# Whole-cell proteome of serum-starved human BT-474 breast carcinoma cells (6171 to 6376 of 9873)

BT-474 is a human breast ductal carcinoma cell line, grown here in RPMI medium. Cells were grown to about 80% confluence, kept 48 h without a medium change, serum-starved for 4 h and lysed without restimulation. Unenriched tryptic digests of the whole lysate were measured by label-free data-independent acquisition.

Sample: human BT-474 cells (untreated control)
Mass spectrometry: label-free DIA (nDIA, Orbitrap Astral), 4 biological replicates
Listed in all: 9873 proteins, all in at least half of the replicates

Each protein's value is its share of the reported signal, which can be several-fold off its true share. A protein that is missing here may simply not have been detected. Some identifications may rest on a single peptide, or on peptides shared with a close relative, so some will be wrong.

rank	gene_name	protein_id	description	share (ppm)	found_in
6171	GALNT12	Q8IXK2	Polypeptide N-acetylgalactosaminyltransferase 12	11	4/4
6172	SLC25A16	P16260	Solute carrier family 25 member 16	11	4/4
6173	C19orf47	Q8N9M1	Uncharacterized protein C19orf47	11	4/4
6174	C7orf25	Q9BPX7	UPF0415 protein C7orf25	11	4/4
6175	BIRC5	O15392	Baculoviral IAP repeat-containing protein 5	11	4/4
6176	SYTL4	Q96C24	Synaptotagmin-like protein 4	11	4/4
6177	CLDN12	P56749	Claudin-12	11	4/4
6178	LCAT	P04180	Phosphatidylcholine-sterol acyltransferase	11	3/4
6179	TNK1	Q13470	Non-receptor tyrosine-protein kinase TNK1	11	4/4
6180	SCRN2	Q96FV2	Secernin-2	11	4/4
6181	CDS1	Q92903	Phosphatidate cytidylyltransferase 1	11	4/4
6182	TTF1	Q15361	Transcription termination factor 1	11	4/4
6183	NHSL1	Q5SYE7	NHS-like protein 1	11	4/4
6184	ZCRB1	Q8TBF4	Zinc finger CCHC-type and RNA-binding motif-containing protein 1	11	4/4
6185	BLNK	Q8WV28	B-cell linker protein	11	4/4
6186	GPATCH1	Q9BRR8	G patch domain-containing protein 1	11	4/4
6187	DENND4C	Q5VZ89	DENN domain-containing protein 4C	11	4/4
6188	VAV3	Q9UKW4	Guanine nucleotide exchange factor VAV3	11	4/4
6189	MBTD1	Q05BQ5	MBT domain-containing protein 1	11	4/4
6190	FAM120B	Q96EK7	Constitutive coactivator of peroxisome proliferator-activated receptor gamma	11	4/4
6191	SH3RF1	Q7Z6J0	E3 ubiquitin-protein ligase SH3RF1	11	4/4
6192	LETMD1	Q6P1Q0	LETM1 domain-containing protein 1	11	4/4
6193	ARFGEF3	Q5TH69	Brefeldin A-inhibited guanine nucleotide-exchange protein 3	11	4/4
6194	TRIM29	Q14134	Tripartite motif-containing protein 29	11	4/4
6195	MTCL2	O94964	Microtubule cross-linking factor 2	11	4/4
6196	MED28	Q9H204	Mediator of RNA polymerase II transcription subunit 28	11	4/4
6197	IFT122	Q9HBG6	Intraflagellar transport protein 122 homolog	11	4/4
6198	PWWP2A	Q96N64	PWWP domain-containing protein 2A	11	4/4
6199	GTPBP8	Q8N3Z3	GTP-binding protein 8	11	4/4
6200	NOMO1	Q15155	BOS complex subunit NOMO1	11	4/4
6201	TMEM9	Q9P0T7	Proton-transporting V-type ATPase complex assembly regulator TMEM9	11	4/4
6202	USP20	Q9Y2K6	Ubiquitin carboxyl-terminal hydrolase 20	11	4/4
6203	ACD	Q96AP0	Adrenocortical dysplasia protein homolog	11	4/4
6204	KLHDC8A	Q8IYD2	Kelch domain-containing protein 8A	11	2/4
6205	F7	P08709	Coagulation factor VII	11	4/4
6206	NME7	Q9Y5B8	Nucleoside diphosphate kinase homolog 7	11	4/4
6207	TNRC6B	Q9UPQ9	Trinucleotide repeat-containing gene 6B protein	11	4/4
6208	MYO1G	B0I1T2	Unconventional myosin-Ig	11	4/4
6209	CCDC91	Q7Z6B0	Coiled-coil domain-containing protein 91	11	4/4
6210	ADCY6	O43306	Adenylate cyclase type 6	11	4/4
6211	SNX14	Q9Y5W7	Sorting nexin-14	11	4/4
6212	UNC119	Q13432	Protein unc-119 homolog A	11	4/4
6213	PPP2R5B	Q15173	Serine/threonine-protein phosphatase 2A 56 kDa regulatory subunit beta isoform	11	4/4
6214	SAMHD1	Q9Y3Z3	Deoxynucleoside triphosphate triphosphohydrolase SAMHD1	11	4/4
6215	TMEM69	Q5SWH9	Transmembrane protein 69	11	4/4
6216	REV1	Q9UBZ9	DNA repair protein REV1	11	4/4
6217	ARL6	Q9H0F7	ADP-ribosylation factor-like protein 6	11	4/4
6218	EFNA1	P20827	Ephrin-A1	11	4/4
6219	CPEB2	Q7Z5Q1	Cytoplasmic polyadenylation element-binding protein 2	11	4/4
6220	PPP2R3A	Q06190	Serine/threonine-protein phosphatase 2A regulatory subunit B'' subunit alpha	11	4/4
6221	BCL2L2	Q92843	Bcl-2-like protein 2	11	4/4
6222	PARP9	Q8IXQ6	Protein mono-ADP-ribosyltransferase PARP9	11	4/4
6223	PKP1	Q13835	Plakophilin-1	11	4/4
6224	CKS1B	P61024	Cyclin-dependent kinases regulatory subunit 1	11	4/4
6225	CCDC85C	A6NKD9	Coiled-coil domain-containing protein 85C	11	4/4
6226	APPBP2	Q92624	Amyloid protein-binding protein 2	11	4/4
6227	MIB1	Q86YT6	E3 ubiquitin-protein ligase MIB1	11	4/4
6228	THSD4	Q6ZMP0	Thrombospondin type-1 domain-containing protein 4	11	4/4
6229	UMAD1	C9J7I0	UBAP1-MVB12-associated (UMA)-domain containing protein 1	11	4/4
6230	ALG12	Q9BV10	Dol-P-Man:Man(7)GlcNAc(2)-PP-Dol alpha-1,6-mannosyltransferase	11	4/4
6231	GALNT4	Q8N4A0	Polypeptide N-acetylgalactosaminyltransferase 4	11	4/4
6232	BANP	Q8N9N5	Protein BANP	11	4/4
6233	MTMR3	Q13615	Phosphatidylinositol-3,5-bisphosphate 3-phosphatase MTMR3	11	4/4
6234	TEDC1	Q86SX3	Tubulin epsilon and delta complex protein 1	11	4/4
6235	FOXP4	Q8IVH2	Forkhead box protein P4	11	4/4
6236	FSTL1	Q12841	Follistatin-related protein 1	11	4/4
6237	HECW2	Q9P2P5	E3 ubiquitin-protein ligase HECW2	11	3/4
6238	TCF12	Q99081	Transcription factor 12	11	4/4
6239	INPP4A	Q96PE3	Inositol polyphosphate-4-phosphatase type I A	11	4/4
6240	FAM76B	Q5HYJ3	Protein FAM76B	11	4/4
6241	CENPX	A8MT69	Centromere protein X	11	4/4
6242	JMJD1C	Q15652	Probable JmjC domain-containing histone demethylation protein 2C	11	4/4
6243	VANGL1	Q8TAA9	Vang-like protein 1	11	4/4
6244	ZFAND1	Q8TCF1	AN1-type zinc finger protein 1	11	4/4
6245	FAM117B	Q6P1L5	Protein FAM117B	11	4/4
6246	KBTBD4	Q9NVX7	Kelch repeat and BTB domain-containing protein 4	11	4/4
6247	CES2	O00748	Cocaine esterase	11	4/4
6248	SMIM14	Q96QK8	Small integral membrane protein 14	11	4/4
6249	MTRES1	Q9P0P8	Mitochondrial transcription rescue factor 1	11	4/4
6250	GIGYF1	O75420	GRB10-interacting GYF protein 1	11	4/4
6251	TIFA	Q96CG3	TRAF-interacting protein with FHA domain-containing protein A	11	4/4
6252	OPHN1	O60890	Oligophrenin-1	11	4/4
6253	DAXX	Q9UER7	Death domain-associated protein 6	11	4/4
6254	DENND4B	O75064	DENN domain-containing protein 4B	11	4/4
6255	BSN	Q9UPA5	Protein bassoon	11	3/4
6256	DVL1	O14640	Segment polarity protein dishevelled homolog DVL-1	11	4/4
6257	FGFR1OP2	Q9NVK5	FGFR1 oncogene partner 2	11	4/4
6258	SMIM7	Q9BQ49	Small integral membrane protein 7	11	4/4
6259	C1GALT1C1	Q96EU7	C1GALT1-specific chaperone 1	11	4/4
6260	CEACAM1	P13688	Cell adhesion molecule CEACAM1	11	4/4
6261	GRK6	P43250	G protein-coupled receptor kinase 6	11	4/4
6262	TANK	Q92844	TRAF family member-associated NF-kappa-B activator	11	4/4
6263	LRRC8D	Q7L1W4	Volume-regulated anion channel subunit LRRC8D	11	4/4
6264	ARHGAP27	Q6ZUM4	Rho GTPase-activating protein 27	11	4/4
6265	SKA2	Q8WVK7	Spindle and kinetochore-associated protein 2	11	4/4
6266	CLYBL	Q8N0X4	Citramalyl-CoA lyase, mitochondrial	11	4/4
6267	NABP2	Q9BQ15	SOSS complex subunit B1	11	4/4
6268	TUT7	Q5VYS8	Terminal uridylyltransferase 7	11	4/4
6269	PLEKHA7	Q6IQ23	Pleckstrin homology domain-containing family A member 7	11	4/4
6270	SMIM22	K7EJ46	Small integral membrane protein 22	11	4/4
6271	TMPPE	Q6ZT21	Transmembrane protein with metallophosphoesterase domain	11	4/4
6272	CIR1	Q86X95	Corepressor interacting with RBPJ 1	11	4/4
6273	IBTK	Q9P2D0	Inhibitor of Bruton tyrosine kinase	11	4/4
6274	ILRUN	Q9H6K1	Protein ILRUN	11	4/4
6275	BRMS1	Q9HCU9	Breast cancer metastasis-suppressor 1	11	4/4
6276	IGF1R	P08069	Insulin-like growth factor 1 receptor	11	4/4
6277	PVR	P15151	Poliovirus receptor	11	4/4
6278	SMDT1	Q9H4I9	Essential MCU regulator, mitochondrial	11	4/4
6279	TMEM186	Q96B77	Transmembrane protein 186	11	4/4
6280	RTN4RL1	Q86UN2	Reticulon-4 receptor-like 1	11	4/4
6281	MTMR4	Q9NYA4	Phosphatidylinositol-3,5-bisphosphate 3-phosphatase MTMR4	11	4/4
6282	TAB3	Q8N5C8	TGF-beta-activated kinase 1 and MAP3K7-binding protein 3	11	4/4
6283	DNAJC16	Q9Y2G8	DnaJ homolog subfamily C member 16	11	4/4
6284	CYP2S1	Q96SQ9	Cytochrome P450 2S1	11	4/4
6285	NAA38	Q9BRA0	N-alpha-acetyltransferase 38, NatC auxiliary subunit	11	4/4
6286	CCDC92	Q53HC0	Coiled-coil domain-containing protein 92	11	4/4
6287	STON1	Q9Y6Q2	Stonin-1	11	4/4
6288	TMEM128	Q5BJH2	Transmembrane protein 128	11	4/4
6289	TMEM68	Q96MH6	DGAT1/2-independent enzyme synthesizing storage lipids	11	4/4
6290	TAF12	Q16514	Transcription initiation factor TFIID subunit 12	11	4/4
6291	TBPL1	P62380	TATA box-binding protein-like 1	11	4/4
6292	VASN	Q6EMK4	Vasorin	11	4/4
6293	CCDC167	Q9P0B6	Coiled-coil domain-containing protein 167	11	4/4
6294	DAPK3	O43293	Death-associated protein kinase 3	11	4/4
6295	TENT4B	Q8NDF8	Terminal nucleotidyltransferase 4B	11	4/4
6296	FLVCR1	Q9Y5Y0	Choline/ethanolamine transporter FLVCR1	11	4/4
6297	PRKCZ	Q05513	Protein kinase C zeta type	11	4/4
6298	ESS2	Q96DF8	Splicing factor ESS-2 homolog	11	4/4
6299	BOD1	Q96IK1	Biorientation of chromosomes in cell division protein 1	11	4/4
6300	MBIP	Q9NS73	MAP3K12-binding inhibitory protein 1	11	4/4
6301	CSNK1G1	Q9HCP0	Casein kinase I isoform gamma-1	11	4/4
6302	NTAN1	Q96AB6	Protein N-terminal asparagine amidohydrolase	11	4/4
6303	CEP41	Q9BYV8	Centrosomal protein of 41 kDa	11	4/4
6304	CEP97	Q8IW35	Centrosomal protein of 97 kDa	11	4/4
6305	SNX13	Q9Y5W8	Sorting nexin-13	11	4/4
6306	BLOC1S5	Q8TDH9	Biogenesis of lysosome-related organelles complex 1 subunit 5	11	4/4
6307	USP16	Q9Y5T5	Ubiquitin carboxyl-terminal hydrolase 16	11	4/4
6308	RALGAPA2	Q2PPJ7	Ral GTPase-activating protein subunit alpha-2	11	4/4
6309	NBR1	Q14596	Next to BRCA1 gene 1 protein	11	4/4
6310	MTMR10	Q9NXD2	Myotubularin-related protein 10	11	4/4
6311	LMX1A	Q8TE12	LIM homeobox transcription factor 1-alpha	11	4/4
6312	NCOA2	Q15596	Nuclear receptor coactivator 2	11	4/4
6313	SMAD3	P84022	Mothers against decapentaplegic homolog 3	11	4/4
6314	KHDC4	Q7Z7F0	KH homology domain-containing protein 4	11	4/4
6315	DDX59	Q5T1V6	Probable ATP-dependent RNA helicase DDX59	11	4/4
6316	PPP1R12C	Q9BZL4	Protein phosphatase 1 regulatory subunit 12C	11	4/4
6317	LPIN1	Q14693	Phosphatidate phosphatase LPIN1	11	4/4
6318	MAP3K3	Q99759	Mitogen-activated protein kinase kinase kinase 3	11	4/4
6319	EML1	O00423	Echinoderm microtubule-associated protein-like 1	11	4/4
6320	KLHL9	Q9P2J3	Kelch-like protein 9	11	4/4
6321	PAIP2	Q9BPZ3	Polyadenylate-binding protein-interacting protein 2	11	4/4
6322	CCNL1	Q9UK58	Cyclin-L1	11	4/4
6323	BIN3	Q9NQY0	Bridging integrator 3	11	4/4
6324	DMXL2	Q8TDJ6	DmX-like protein 2	11	4/4
6325	WDR20	Q8TBZ3	WD repeat-containing protein 20	11	4/4
6326	CDH2	P19022	Cadherin-2	11	4/4
6327	ADGRE5	P48960	Adhesion G protein-coupled receptor E5	11	4/4
6328	TSC1	Q92574	Hamartin	11	4/4
6329	USP36	Q9P275	Ubiquitin carboxyl-terminal hydrolase 36	11	4/4
6330	LITAF	Q99732	Lipopolysaccharide-induced tumor necrosis factor-alpha factor	10	4/4
6331	RMI1	Q9H9A7	RecQ-mediated genome instability protein 1	10	4/4
6332	DCAF16	Q9NXF7	DDB1- and CUL4-associated factor 16	10	4/4
6333	CDPF1	Q6NVV7	Cysteine-rich DPF motif domain-containing protein 1	10	4/4
6334	BRF1	Q92994	Transcription factor IIIB 90 kDa subunit	10	4/4
6335	DHRS13	Q6UX07	Dehydrogenase/reductase SDR family member 13	10	4/4
6336	LATS2	Q9NRM7	Serine/threonine-protein kinase LATS2	10	4/4
6337	TENT2	Q6PIY7	Poly(A) RNA polymerase GLD2	10	4/4
6338	MTX3	Q5HYI7	Metaxin-3	10	4/4
6339	ZBTB7A	O95365	Zinc finger and BTB domain-containing protein 7A	10	4/4
6340	FASTKD3	Q14CZ7	FAST kinase domain-containing protein 3, mitochondrial	10	4/4
6341	GTSE1	Q9NYZ3	G2 and S phase-expressed protein 1	10	4/4
6342	NCS1	P62166	Neuronal calcium sensor 1	10	4/4
6343	R3HDM1	Q15032	R3H domain-containing protein 1	10	4/4
6344	TRIP10	Q15642	Cdc42-interacting protein 4	10	4/4
6345	TRABD	Q9H4I3	TraB domain-containing protein	10	4/4
6346	DGKZ	Q13574	Diacylglycerol kinase zeta	10	4/4
6347	TPRG1L	Q5T0D9	Tumor protein p63-regulated gene 1-like protein	10	4/4
6348	NPRL3	Q12980	GATOR1 complex protein NPRL3	10	4/4
6349	CCDC32	Q9BV29	Coiled-coil domain-containing protein 32	10	4/4
6350	MTERF1	Q99551	Transcription termination factor 1, mitochondrial	10	4/4
6351	FBXL2	Q9UKC9	F-box/LRR-repeat protein 2	10	4/4
6352	GBP1	P32455	Guanylate-binding protein 1	10	4/4
6353	ACTR6	Q9GZN1	Actin-related protein 6	10	4/4
6354	PTS	Q03393	6-pyruvoyl tetrahydrobiopterin synthase	10	4/4
6355	DPH6	Q7L8W6	Diphthine--ammonia ligase	10	4/4
6356	CYSTM1	Q9H1C7	Cysteine-rich and transmembrane domain-containing protein 1	10	4/4
6357	MMP15	P51511	Matrix metalloproteinase-15	10	4/4
6358	SLC66A2	Q8N2U9	Solute carrier family 66 member 2	10	4/4
6359	FOXO3	O43524	Forkhead box protein O3	10	4/4
6360	WDR54	Q9H977	WD repeat-containing protein 54	10	4/4
6361	FBXO45	P0C2W1	F-box/SPRY domain-containing protein 1	10	4/4
6362	SLC25A36	Q96CQ1	Solute carrier family 25 member 36	10	4/4
6363	WRAP53	Q9BUR4	Telomerase Cajal body protein 1	10	4/4
6364	MEX3D	Q86XN8	RNA-binding protein MEX3D	10	4/4
6365	NEB	P20929	Nebulin	10	4/4
6366	GPRC5C	Q9NQ84	G-protein coupled receptor family C group 5 member C	10	4/4
6367	BRWD3	Q6RI45	Bromodomain and WD repeat-containing protein 3	10	4/4
6368	GALNT10	Q86SR1	Polypeptide N-acetylgalactosaminyltransferase 10	10	4/4
6369	SERINC1	Q9NRX5	Serine incorporator 1	10	4/4
6370	PTCD2	Q8WV60	Pentatricopeptide repeat-containing protein 2, mitochondrial	10	4/4
6371	SKI	P12755	Ski oncogene	10	4/4
6372	TAPT1	Q6NXT6	Transmembrane anterior posterior transformation protein 1 homolog	10	4/4
6373	GRAMD1A	Q96CP6	Protein Aster-A	10	4/4
6374	FEM1B	Q9UK73	Protein fem-1 homolog B	10	4/4
6375	ARHGEF35	A5YM69	Rho guanine nucleotide exchange factor 35	10	4/4
6376	ACTR8	Q9H981	Actin-related protein 8	10	4/4